Homo sapiens Calcium-activated neutral proteinase 2 (B4E1R7)

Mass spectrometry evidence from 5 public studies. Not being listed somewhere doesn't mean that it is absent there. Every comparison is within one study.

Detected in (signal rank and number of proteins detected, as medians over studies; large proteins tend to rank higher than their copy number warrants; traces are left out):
colon organoids  rank 270 of 3300 (1 study)
Mast97 cells  rank 1100 of 8700 (1 study)
KCNR cells  rank 2100 of 8700 (1 study)
MAST109 cells  rank 2300 of 8700 (1 study)
blood platelets  rank 2700 of 4100 (1 study)

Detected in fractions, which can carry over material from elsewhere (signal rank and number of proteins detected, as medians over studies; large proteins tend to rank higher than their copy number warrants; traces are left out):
MDA-MB-231 cells, extracellular vesicles  rank 280 of 2100 (1 study)
MHCC97L cells, extracellular vesicles  rank 240 of 1500 (1 study)
MHCCLM3 cells, extracellular vesicles  rank 240 of 1500 (1 study)